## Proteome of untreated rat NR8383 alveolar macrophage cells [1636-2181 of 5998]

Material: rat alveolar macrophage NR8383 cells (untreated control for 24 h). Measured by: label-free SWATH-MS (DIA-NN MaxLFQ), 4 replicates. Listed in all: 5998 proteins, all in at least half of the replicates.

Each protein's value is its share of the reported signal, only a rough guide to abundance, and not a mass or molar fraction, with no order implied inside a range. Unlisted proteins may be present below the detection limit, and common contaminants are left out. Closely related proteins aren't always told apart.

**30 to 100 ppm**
gene,protein
AABR07026797.1,RRM domain-containing protein
Abcc5,ATP-binding cassette sub-family C member 5
Abcg1,ATP binding cassette subfamily G member 1
Abhd12,Lysophosphatidylserine lipase ABHD12
Abraxas2,"Abraxas 2, BRISC complex subunit"
Acbd3,Golgi resident protein GCP60
Acox3,Peroxisomal acyl-coenzyme A oxidase 3
Acsl1,Long-chain-fatty-acid--CoA ligase 1
Acsl4,Long-chain-fatty-acid--CoA ligase 4
Actbl2,"Actin, beta-like 2"
Actl6a,Actin-like 6A
Acy3,N-acyl-aromatic-L-amino acid amidohydrolase (carboxylate-forming)
Adpgk,ADP-dependent glucokinase
Adprs,ADP-ribosylserine hydrolase
Afg3l1,AFG3(ATPase family gene 3)-like 1 (S. cerevisiae)
Afg3l2,AFG3 like matrix AAA peptidase subunit 2
Ago2,Protein argonaute-2
Ahcyl2,Adenosylhomocysteinase-like 2
Aip,AH receptor-interacting protein
Akap1,"A-kinase anchor protein 1, mitochondrial"
Akap13,A-kinase anchor protein 13
Akap9,A-kinase anchoring protein 9
Aldh1l1,Cytosolic 10-formyltetrahydrofolate dehydrogenase
Alg5,dolichyl-phosphate beta-glucosyltransferase
Alyref,Aly/REF export factor
Ankhd1,Eukaryotic translation initiation factor 4E binding protein 3
Aoah,Acyloxyacyl hydrolase
Ap1g2,AP-1 complex subunit gamma
Apool,MICOS complex subunit
Arf6,ADP-ribosylation factor 6
Arfgef1,Brefeldin A-inhibited guanine nucleotide-exchange protein 1
Arhgap22,Rho GTPase activating protein 22
Arl3,ADP-ribosylation factor-like protein 3
Arl8a,ADP-ribosylation factor like GTPase 8A
Armc10,Armadillo repeat-containing protein 10
Arpc5l,Actin-related protein 2/3 complex subunit 5-like protein
Arrb1,Beta-arrestin-1
Asap1,"Arf-GAP with SH3 domain, ANK repeat and PH domain-containing protein 1"
Asb6,Ankyrin repeat and SOCS box-containing 6
Asmtl,Acetylserotonin O-methyltransferase-like
Aspscr1,"ASPSCR1 tether for SLC2A4, UBX domain containing"
Atp13a2,ATPase cation transporting 13A2
Atp2b1,Plasma membrane calcium-transporting ATPase 1
Atp6ap2,Renin receptor
Atxn1l,Alanine and glycine-rich protein-like
Auh,"Methylglutaconyl-CoA hydratase, mitochondrial"
Babam1,BRISC and BRCA1-A complex member 1
Bach1,BTB domain and CNC homolog 1
Bag2,BAG cochaperone 2
Bckdha,"2-oxoisovalerate dehydrogenase subunit alpha, mitochondrial"
Bhlhb3,Class E basic helix-loop-helix protein 41
Bpnt1,"3'(2'),5'-bisphosphate nucleotidase 1"
Brcc3,Lys-63-specific deubiquitinase BRCC36
Brox,BRO1 domain-containing protein BROX
Btk,Tyrosine-protein kinase
Calcr,Calcitonin receptor
Car13,Carbonic anhydrase
Ccdc93,Coiled-coil domain-containing protein 93
Cd200r1,Cell surface glycoprotein CD200 receptor 1
Cd59,CD59 glycoprotein
Cdc42bpb,Serine/threonine-protein kinase MRCK beta
Cdk5rap2,CDK5 regulatory subunit-associated protein 2
Cdk5rap3,CDK5 regulatory subunit-associated protein 3
Cenpv,Centromere protein V
Cers2,Ceramide synthase 2
Chmp2a,Charged multivesicular body protein 2A
Ciapin1,Anamorsin
Clcn7,H(+)/Cl(-) exchange transporter 7
Clk2,Secretory carrier-associated membrane protein
Clptm1,CLPTM1 regulator of GABA type A receptor forward trafficking
Clpx,"ATP-dependent clpX-like chaperone, mitochondrial"
Cnpy2,Canopy FGF signaling regulator 2
Cnpy3,Canopy FGF signaling regulator 3
Coa3,Cytochrome c oxidase assembly factor 3
Coasy,Coenzyme A synthase
Cog1,Conserved oligomeric Golgi complex subunit 1
Cog3,Conserved oligomeric Golgi complex subunit 3
Cog7,Conserved oligomeric Golgi complex subunit 7
Colgalt1,Collagen beta(1-O)galactosyltransferase 1
Commd10,COMM domain containing 10
Commd7,COMM domain containing 7
Commd9,COMM domain containing 9
Comtd1,Catechol-O-methyltransferase domain containing 1
Copg2,Coatomer subunit gamma-2
Cops2,COP9 signalosome complex subunit 2
Cops4,COP9 signalosome complex subunit 4
Cops6,COP9 signalosome complex subunit 6
Cops7a,COP9 signalosome subunit 7A
Cops8,COP9 signalosome complex subunit 8
Creb1,Cyclic AMP-responsive element-binding protein 1
Creld1,Protein disulfide isomerase Creld1
Crkl,Crk-like protein
Cryl1,Lambda-crystallin homolog
Csf2ra,Colony stimulating factor 2 receptor subunit alpha
Csnk2a2,Casein kinase 2 alpha 2
Ctbp1,C-terminal-binding protein 1
Ctdp1,protein-serine/threonine phosphatase
Ctnna1,Catenin alpha 1
Ctnnbl1,Beta-catenin-like protein 1
Ctnnd1,Catenin delta 1
Ctps1,CTP synthase
Cttn,Src substrate cortactin
Cul3,Cullin-3
Cul5,Cullin-5
Cuta,Protein CutA
Cyfip2,Cytoplasmic FMR1-interacting protein
Cyp20a1,Cytochrome P450 20A1
Dad1,Dolichyl-diphosphooligosaccharide--protein glycosyltransferase subunit DAD1
Dag1,Dystroglycan 1
Dars2,"Aspartate--tRNA ligase, mitochondrial"
Dctn3l1,Dynactin 3-like 1
Dctn4,Dynactin subunit 4
Ddrgk1,DDRGK domain-containing protein 1
Ddx42,DEAD-box helicase 42
Degs1,Sphingolipid delta(4)-desaturase DES1
Dennd10,DENN domain containing 10
Denr,Density-regulated protein
Derl1,Derlin
Dguok,Deoxyguanosine kinase
Dhps,Deoxyhypusine synthase
Dhx29,ATP-dependent RNA helicase DHX29
Dhx58,RNA helicase
Diaph2,Diaphanous-related formin 2
Dnaja3,DnaJ heat shock protein family (Hsp40) member A3
Dnajb12,DnaJ heat shock protein family (Hsp40) member B12
Dnajc11,"DnaJ (Hsp40) homolog, subfamily C, member 11"
Dnajc3,DnaJ homolog subfamily C member 3
Dnajc5,DnaJ homolog subfamily C member 5
Dnase2,Deoxyribonuclease-2-alpha
Dock10,Dedicator of cytokinesis 10
Dock11,Dedicator of cytokinesis 11
Dpagt1,UDP-N-acetylglucosamine--dolichyl-phosphate N-acetylglucosaminephosphotransferase
Dpp9,Dipeptidyl peptidase 9
Dpy19l1,Protein C-mannosyl-transferase DPY19L1
Dram2,DNA damage-regulated autophagy modulator protein 2
Drap1,Dr1-associated corepressor
Duox1/Duox2,Dual oxidase 1
Dusp3,Dual specificity protein phosphatase
Ech1,"Delta(3,5)-Delta(2,4)-dienoyl-CoA isomerase, mitochondrial"
Ecpas,Ecm29 proteasome adaptor and scaffold
Edil3,EGF like repeats and discoidin domains 3
Eef1e1,Eukaryotic translation elongation factor 1 epsilon 1
Eefsec,"Eukaryotic elongation factor, selenocysteine-tRNA-specific"
Efl1,Elongation factor like GTPase 1
Ehd1,EH domain-containing protein 1
Eif2a,Eukaryotic translation initiation factor 2A
Eif2ak2,"Interferon-induced, double-stranded RNA-activated protein kinase"
Eif2b3,Translation initiation factor eIF2B subunit gamma
Eif4g3,"Eukaryotic translation initiation factor 4 gamma, 3"
Eipr1,EARP and GARP complex-interacting protein 1
Emc7,ER membrane protein complex subunit 7
Emc8,ER membrane protein complex subunit 8
Endod1,Endonuclease domain containing 1
ENSRNOG00000062500,Peroxiredoxin C-terminal domain-containing protein
Epdr1,Mammalian ependymin-related protein 1
Ephx1,Epoxide hydrolase 1
Eps15,Epidermal growth factor receptor pathway substrate 15
Erap1,Endoplasmic reticulum aminopeptidase 1
Erlin2,Erlin-2
Ermp1,Endoplasmic reticulum metallopeptidase 1
Etfdh,"Electron transfer flavoprotein-ubiquinone oxidoreductase, mitochondrial"
Exoc1,Exocyst complex component 1
Exoc2,Exocyst complex component 2
Exoc3,Exocyst complex component 3
Exoc5,Exocyst complex component 5
Exoc7,Exocyst complex component 7
Faf2,FAS-associated factor 2
Fam162a,Protein FAM162A
Fam50a,"Family with sequence similarity 50, member A"
Fam98c,"Family with sequence similarity 98, member C"
Fbxl15,F-box/LRR-repeat protein 15
Fbxo6,F-box only protein 6
Fcgr1a,Fc fragment of IgG receptor Ia
Fcgr3,Low affinity immunoglobulin gamma Fc region receptor III
Fcgr3a,Low affinity immunoglobulin gamma Fc region receptor III-A
Fcho2,F-BAR domain only protein 2
Fhl3,Four and a half LIM domains 3
Fkbp2,peptidylprolyl isomerase
Flad1,FAD synthase
Fubp3,Far upstream element binding protein 3
Fxr2,FMR1 autosomal homolog 2
G3bp2,G3BP stress granule assembly factor 2
G6pc3,Glucose-6-phosphatase 3
Gabarapl2,Gamma-aminobutyric acid receptor-associated protein-like 2
Gapdh-ps1,"Glyceraldehyde-3-phosphate dehydrogenase, pseudogene 1"
Gapvd1,GTPase activating protein and VPS9 domains 1
Gclm,Glutamate--cysteine ligase regulatory subunit
Gipc1,PDZ domain-containing protein GIPC1
Git2,ARF GTPase-activating protein GIT2
Gk,Glycerol kinase
Glyr1,Cytokine-like nuclear factor N-PAC
Gmppa,Mannose-1-phosphate guanylyltransferase regulatory subunit alpha
Gnaq,Guanine nucleotide-binding protein G(q) subunit alpha
Gnb4,Guanine nucleotide-binding protein subunit beta-4
Grhpr,Glyoxylate and hydroxypyruvate reductase
Grk2,Beta-adrenergic receptor kinase 1
Gtpbp10,GTP binding protein 10
Gtpbp4,GTP-binding protein 4
Hacd3,Very-long-chain (3R)-3-hydroxyacyl-CoA dehydratase
Hdgf,Hepatoma-derived growth factor
Hdhd5,Haloacid dehalogenase like hydrolase domain containing 5
Herc4,Probable E3 ubiquitin-protein ligase HERC4
Hint2,Histidine triad nucleotide binding protein 2
Hm13,Histocompatibility minor 13
Hmbs,Porphobilinogen deaminase
Hmgb2,High mobility group protein B2
Hnrnpll,Heterogeneous nuclear ribonucleoprotein L-like
Hoga1,"4-hydroxy-2-oxoglutarate aldolase, mitochondrial"
Hsdl2,Hydroxysteroid dehydrogenase-like protein 2
Hspa13,Heat shock 70 kDa protein 13
Htra2,HtrA serine peptidase 2
Huwe1,E3 ubiquitin-protein ligase HUWE1
Ifi35,Interferon-induced protein 35
Il18,Interleukin-18
Il1rap,Interleukin-1 receptor accessory protein
Inpp5k,Inositol polyphosphate-5-phosphatase K
Ints5,Integrator complex subunit 5
Ipo9,Importin 9
Irak2,Interleukin-1 receptor-associated kinase-like 2
Irgm,Immunity-related GTPase family M protein
Isg15,ISG15 ubiquitin-like modifier
Itga4,Integrin subunit alpha 4
Kdm2a,Lysine demethylase 2A
Klc1,Kinesin light chain 1
Kpna2,Importin subunit alpha
Kpna3,Importin subunit alpha
Kpna6,Importin subunit alpha
L2hgdh,L-2-hydroxyglutarate dehydrogenase
Lamtor2,"Late endosomal/lysosomal adaptor, MAPK and MTOR activator 2"
Lamtor5,Ragulator complex protein LAMTOR5
Larp1,"La ribonucleoprotein 1, translational regulator"
Larp4b,La ribonucleoprotein 4B
Lgmn,Legumain
Lmf2,Lipase maturation factor 2
Lrrk2,non-specific serine/threonine protein kinase
Lsm7,"LSM7 homolog, U6 small nuclear RNA and mRNA degradation associated"
Lzic,Protein LZIC
Man2b1,Alpha-mannosidase
Man2c1,Alpha-mannosidase 2C1
Maoa,Amine oxidase [flavin-containing] A
Map1a,Microtubule-associated protein 1A
Map1lc3a,Microtubule-associated protein 1 light chain 3 alpha
Map2k3,Mitogen activated protein kinase kinase 3
Mavs,Mitochondrial antiviral-signaling protein
Mccc1,"Methylcrotonoyl-CoA carboxylase subunit alpha, mitochondrial"
Mccc2,"Methylcrotonoyl-CoA carboxylase beta chain, mitochondrial"
Mcts1,Malignant T-cell-amplified sequence 1
Mecr,"Enoyl-[acyl-carrier-protein] reductase, mitochondrial"
Memo1,Protein MEMO1
Metap2,Methionine aminopeptidase 2
Mff,Mitochondrial fission factor
Mfsd10,Major facilitator superfamily domain containing 10
Mia2,MIA SH3 domain ER export factor 2
Mien1,Migration and invasion enhancer 1
Mitf,Microphthalmia-associated transcription factor
Mmp12,Macrophage metalloelastase
Mob4,MOB-like protein phocein
Mospd2,Motile sperm domain containing 2
Mpc2,Mitochondrial pyruvate carrier 2
Mrm1,"rRNA methyltransferase 1, mitochondrial"
Mrpl16,Large ribosomal subunit protein uL16m
Mrpl38,Large ribosomal subunit protein mL38
Mrpl45,Mitochondrial ribosomal protein L45
Mrpl48,Mitochondrial ribosomal protein L48
Mrps16,Small ribosomal subunit protein bS16m
Mrps23,Mitochondrial ribosomal protein S23
Mrps27,Mitochondrial ribosomal protein S27
Mt-atp8,ATP synthase F(0) complex subunit 8
Mt-nd5,NADH-ubiquinone oxidoreductase chain 5
Mtap,S-methyl-5'-thioadenosine phosphorylase
Mtch1,Mitochondrial carrier 1
Mthfd2,methenyltetrahydrofolate cyclohydrolase
Mtpn,Myotrophin
Mtx1,Metaxin 1
Mycbp2,RCR-type E3 ubiquitin transferase
Myg1,MYG1 exonuclease
Myh14,Myosin heavy chain 14
Myo5a,Unconventional myosin-Va
Myo7b,Myosin VIIb
Myo9b,Unconventional myosin-IXb
Naa50,"N(alpha)-acetyltransferase 50, NatE catalytic subunit"
Naaa,N-acylethanolamine-hydrolyzing acid amidase
Napg,NSF attachment protein gamma
Nat10,RNA cytidine acetyltransferase
Ncapg,"Non-SMC condensin I complex, subunit G"
Ncbp1,Nuclear cap-binding protein subunit 1
Nck1,Cytoplasmic protein
Ndufa13,NADH dehydrogenase [ubiquinone] 1 alpha subcomplex subunit 13
Ndufa9,"NADH dehydrogenase [ubiquinone] 1 alpha subcomplex subunit 9, mitochondrial"
Ndufb5,"NADH dehydrogenase [ubiquinone] 1 beta subcomplex subunit 5, mitochondrial"
Ndufs2,"NADH dehydrogenase [ubiquinone] iron-sulfur protein 2, mitochondrial"
Ndufs4,"NADH dehydrogenase [ubiquinone] iron-sulfur protein 4, mitochondrial"
Ndufs7,"NADH dehydrogenase [ubiquinone] iron-sulfur protein 7, mitochondrial"
Nek7,Serine/threonine-protein kinase Nek7
Nhlrc3,NHL repeat containing 3
Nipsnap3a,Nipsnap homolog 3B
Nit1,Deaminated glutathione amidase
Nop2,NOP2 nucleolar protein
Npc1,NPC intracellular cholesterol transporter 1
Npepl1,Aminopeptidase-like 1
Npm3,"Nucleophosmin/nucleoplasmin, 3"
Nrdc,Nardilysin
Nsdhl,"Sterol-4-alpha-carboxylate 3-dehydrogenase, decarboxylating"
Nsun2,tRNA (cytosine(34)-C(5))-methyltransferase
Nt5c,"5', 3'-nucleotidase, cytosolic"
Nt5dc1,5'-nucleotidase domain containing 1
Nub1,Negative regulator of ubiquitin-like proteins 1
Nudt21,Cleavage and polyadenylation specificity factor subunit 5
Numb,Protein numb homolog
Nup155,Nuclear pore complex protein Nup155
Nup205,Nucleoporin 205
Nup62,Nuclear pore glycoprotein p62
Nup98,Nuclear pore complex protein Nup98-Nup96
Oasl,2'-5'-oligoadenylate synthase-like protein 1
Ociad1,OCIA domain-containing protein 1
Oga,Protein O-GlcNAcase
Ogt,UDP-N-acetylglucosamine--peptide N-acetylglucosaminyltransferase 110 kDa subunit
Osbpl8,Oxysterol-binding protein
Ostc,Oligosaccharyltransferase complex subunit OSTC
Pabpn1,"Poly(A) binding protein, nuclear 1"
Parp12,"Poly (ADP-ribose) polymerase family, member 12"
Parp14,Poly [ADP-ribose] polymerase
Pcca,"Propionyl-CoA carboxylase alpha chain, mitochondrial"
Pccb,"Propionyl-CoA carboxylase beta chain, mitochondrial"
Pcid2,PCI domain-containing protein 2
Pdcd4,Programmed cell death protein 4
Pdcl3,Phosducin-like protein 3
Pdxk,Pyridoxal kinase
Pecr,Peroxisomal trans-2-enoyl-CoA reductase
Pef1,Peflin
Pfdn2,Prefoldin subunit 2
Pfdn6,Prefoldin subunit 6
Phf5a,PHD finger-like domain-containing protein 5A
Phykpl,5-phosphohydroxy-L-lysine phospho-lyase
Pi4k2a,Phosphatidylinositol 4-kinase type 2-alpha
Pi4ka,Phosphatidylinositol 4-kinase alpha
Pip4k2b,Phosphatidylinositol 5-phosphate 4-kinase type-2 beta
Pir,Pirin
Pla2g15,Lysosomal phospholipase A and acyltransferase
Plbd2,Putative phospholipase B-like 2
Plcb3,"1-phosphatidylinositol 4,5-bisphosphate phosphodiesterase beta-3"
Plcd1,"1-phosphatidylinositol 4,5-bisphosphate phosphodiesterase delta-1"
Plekhf2,Pleckstrin homology and FYVE domain containing 2
Plekho2,Pleckstrin homology domain containing O2
Plpbp,Pyridoxal phosphate homeostasis protein
Pmpcb,Mitochondrial-processing peptidase subunit beta
Pnn,Pinin
Pnpo,Pyridoxine-5'-phosphate oxidase
Polb,DNA polymerase beta
Poldip2,DNA polymerase delta interacting protein 2
Polr1c,DNA-directed RNA polymerases I and III subunit RPAC1
Polr2a,DNA-directed RNA polymerase subunit
Polr2c,RNA polymerase II subunit C
Polr2e,"DNA-directed RNA polymerases I, II, and III subunit RPABC1"
Ppie,Peptidyl-prolyl cis-trans isomerase E
Ppih,Peptidyl-prolyl cis-trans isomerase
Ppil4,Peptidyl-prolyl cis-trans isomerase
Ppm1a,Protein phosphatase 1A
Ppp1cb,Serine/threonine-protein phosphatase PP1-beta catalytic subunit
Ppp1r21,Protein phosphatase 1 regulatory subunit 21
Ppp1r9b,Neurabin-2
Ppp2r5d,Serine/threonine-protein phosphatase 2A 56 kDa regulatory subunit
Ppp3r1,Calcineurin subunit B type 1
Praf2,PRA1 family protein
Prkaa1,5'-AMP-activated protein kinase catalytic subunit alpha-1
Prkag1,5'-AMP-activated protein kinase subunit gamma-1
Prmt5,Protein arginine N-methyltransferase 5
Prpf3,U4/U6 small nuclear ribonucleoprotein Prp3
Prpf31,U4/U6 small nuclear ribonucleoprotein Prp31
Prpf4,Pre-mRNA processing factor 4
Prpf40a,Pre-mRNA processing factor 40 homolog A
Prpf6,Pre-mRNA-processing factor 6
Prrc2c,Proline-rich coiled-coil 2C
Prune2,Protein prune homolog 2
Psd4,Pleckstrin and Sec7 domain containing 4
Psmb5,Proteasome subunit beta type-5
Ptgr2,Prostaglandin reductase 2
Ptk2b,Protein-tyrosine kinase 2-beta
Ptpre,Receptor-type tyrosine-protein phosphatase epsilon
Pum2,Pumilio RNA-binding family member 2
Pycard,PYD and CARD domain containing
Pycr3,Pyrroline-5-carboxylate reductase 3
Rab11fip1,Rab11 family-interacting protein 1
Rab11fip5,RAB11 family interacting protein 5
Rab31,Ras-related protein Rab-31
Rab9a,Ras-related protein Rab-9A
Rabac1,Prenylated Rab acceptor protein 1
Rad21,RAD21 cohesin complex component
Rad50,DNA repair protein RAD50
Rae1,mRNA export factor
Ranbp3,RAN binding protein 3
Rap1a,Ras-related protein Rap-1A
Rap1gds1,Rap1 GTPase-GDP dissociation stimulator 1
Raver1,Ribonucleoprotein PTB-binding 1
Rbm3,RNA-binding protein 3
Rbms1,"RNA-binding motif, single-stranded-interacting protein 1"
Rcor1,REST corepressor 1
Recql,ATP-dependent DNA helicase Q1
Rhbdf2,Inactive rhomboid protein
Rheb,GTP-binding protein Rheb
Rhob,Rho-related GTP-binding protein RhoB
Rnf135,E3 ubiquitin-protein ligase RNF135
Rnf185,E3 ubiquitin-protein ligase RNF185
Rnf213,Ring finger protein 213
Rnf31,RBR-type E3 ubiquitin transferase
Rpl36a,Large ribosomal subunit protein eL42
Rps28,Small ribosomal subunit protein eS28
Rras2,RAS related 2
Rrm1,Ribonucleoside-diphosphate reductase
Rwdd1,RWD domain-containing protein 1
Samhd1,Deoxynucleoside triphosphate triphosphohydrolase SAMHD1
Sash3,SAM and SH3 domain containing 3
Scamp1,Secretory carrier-associated membrane protein 1
Scfd1,Sec1 family domain-containing protein 1
Sco1,Synthesis of cytochrome C oxidase 1
Sec16a,Protein transport protein sec16
Sec23ip,SEC23 interacting protein
Sec24a,"SEC24 homolog A, COPII coat complex component"
Sec24b,"SEC24 homolog B, COPII coat complex component"
Sec63,"SEC63 homolog, protein translocation regulator"
Sephs1,"selenide, water dikinase"
Septin8,Septin-8
Serbp1,SERPINE1 mRNA-binding protein 1
Sh3bp1,SH3 domain-binding protein 1
Sh3gl1,Endophilin-A2
Sh3glb1,Endophilin-B1
Sipa1,Signal-induced proliferation-associated 1
Skic8,Superkiller complex protein 8
Slc16a1,Monocarboxylate transporter 1
Slc30a1,Proton-coupled zinc antiporter SLC30A1
Slc39a8,Metal cation symporter ZIP8
Slc4a2,Anion exchange protein 2
Slc6a6,Sodium- and chloride-dependent taurine transporter
Slc7a5,Large neutral amino acids transporter small subunit 1
Smap2,Small ArfGAP2
Smarca4,SWI/SNF-related matrix-associated actin-dependent regulator of chromatin subfamily A member 4
Smarca5,"SWI/SNF related, matrix associated, actin dependent regulator of chromatin, subfamily a, member 5"
Smu1,WD40 repeat-containing protein SMU1
Snf8,Vacuolar-sorting protein SNF8
Snrnp40,Small nuclear ribonucleoprotein U5 subunit 40
Snrpb2,Small nuclear ribonucleoprotein polypeptide B2
Snrpd2,Small nuclear ribonucleoprotein Sm D2
Snx27,Sorting nexin-27
Snx30,Sorting nexin family member 30
Snx9,Sorting nexin 9
Soga1,"Suppressor of glucose, autophagy associated 1"
Spg21,Maspardin
Spryd4,SPRY domain-containing protein 4
Srgap2,SLIT-ROBO Rho GTPase-activating protein 2
Srp54,Signal recognition particle subunit SRP54
Srpra,SRP receptor subunit alpha
Srprb,Signal recognition particle receptor subunit beta
Srsf10,Serine and arginine rich splicing factor 10
Srsf11,Serine and arginine rich splicing factor 11
Srxn1,sulfiredoxin
Stambp,STAM-binding protein
Stat2,Signal transducer and activator of transcription
Stat5a,Signal transducer and activator of transcription 5A
Stim1,Stromal interaction molecule 1
Stk38,Serine/threonine kinase 38
Stk39,STE20/SPS1-related proline-alanine-rich protein kinase
Strn,Striatin
Stx3,Syntaxin-3
Stx8,Syntaxin-8
Sult1c2,Sulfotransferase 1C2
Sumf1,Sulfatase modifying factor 1
Sun2,Sad1 and UNC84 domain containing 2
Supt16h,FACT complex subunit
Supt5h,Transcription elongation factor SPT5
Supt6h,Transcription elongation factor spt6
Swap70,Switching B-cell complex subunit SWAP70
Syngr1,Synaptogyrin-1
Synj1,Synaptojanin-1
Tacc1,"Transforming, acidic coiled-coil containing protein 1"
Tapbp,TAP binding protein
Tbc1d9b,TBC1 domain family member 9B
Tbl1xr1,TBL1X receptor 1
Tcf20,Transcription factor 20
Tep1,Telomerase protein component 1
Tex264,Testis expressed 264
Tle3,Transducin-like enhancer protein 3
Tm9sf3,Transmembrane 9 superfamily member
Tm9sf4,Transmembrane 9 superfamily member 4
Tmem106b,Transmembrane protein 106B
Tmem135,Transmembrane protein 135
Tmem214,Transmembrane protein 214
Tmem89,Transmembrane protein 89
Tnfaip2,TNF alpha induced protein 2
Tnfaip8,TNF alpha induced protein 8
Tnpo3,Transportin 3
Tollip,Toll-interacting protein
Tomm34,Mitochondrial import receptor subunit TOM34
Tomm40,Mitochondrial import receptor subunit TOM40 homolog
Top2b,DNA topoisomerase 2
Tpr,Nucleoprotein TPR
Tradd,Tumor necrosis factor receptor type 1-associated DEATH domain protein
Trappc1,Trafficking protein particle complex subunit 1
Trappc2l,Trafficking protein particle complex subunit 2-like protein
Trappc4,Trafficking protein particle complex subunit 4
Trappc5,Trafficking protein particle complex subunit 5
Trim21,RING-type E3 ubiquitin transferase
Trip11,Thyroid hormone receptor interactor 11
Tsfm,"Elongation factor Ts, mitochondrial"
Tsg101,Tumor susceptibility gene 101 protein
Ttc39b,Tetratricopeptide repeat protein 39B
Tuba3a,Tubulin alpha-3 chain
Tubg1,Tubulin gamma-1 chain
Tut7,RNA uridylyltransferase
Txnip,Thioredoxin-interacting protein
Uba3,NEDD8-activating enzyme E1 catalytic subunit
Uba6,E1 ubiquitin-activating enzyme
Ube2h,Ubiquitin-conjugating enzyme E2H
Ube2i,SUMO-conjugating enzyme UBC9
Ubl4a,Ubiquitin-like protein 4A
Ubr4,E3 ubiquitin-protein ligase UBR4
Uchl5,Ubiquitin carboxyl-terminal hydrolase
Uckl1,Uridine-cytidine kinase
Ugt1a6,UDP-glucuronosyltransferase 1A6
Umps,Uridine 5'-monophosphate synthase
Uqcrq,Cytochrome b-c1 complex subunit 8
Usp15,Ubiquitin carboxyl-terminal hydrolase 15
Usp39,ubiquitinyl hydrolase 1
Usp9x,ubiquitinyl hydrolase 1
Vma12,Vacuolar ATPase assembly protein VMA12
Vps16,Vacuolar protein sorting-associated protein 16 homolog
Vps26b,VPS26 retromer complex component B
Vps33a,Vacuolar protein sorting-associated protein 33A
Vps53,Vacuolar protein sorting-associated protein 53 homolog
Vti1b,Vesicle transport through interaction with t-SNAREs homolog 1B
Vwa8,von Willebrand factor A domain containing 8
Washc2,WASH complex subunit 2
Washc4,WASH complex subunit 4
Wdr4,WD repeat domain 4
Xab2,Pre-mRNA-splicing factor SYF1
Xpo5,Exportin 5
Xrcc5,X-ray repair cross-complementing protein 5
Xrcc6,X-ray repair cross complementing 6
Xrn2,5'-3' exoribonuclease
Ybx3,Y-box-binding protein 3
Ykt6,Synaptobrevin homolog YKT6
Ythdf3,YTH domain-containing family protein
Zbed5,"Zinc finger, BED-type containing 5"
Zc3hav1,Zinc finger CCCH-type antiviral protein 1
Zfp598,RING-type E3 ubiquitin transferase
Znf667,Zinc finger protein 667
Zswim2,"Zinc finger, SWIM-type containing 2"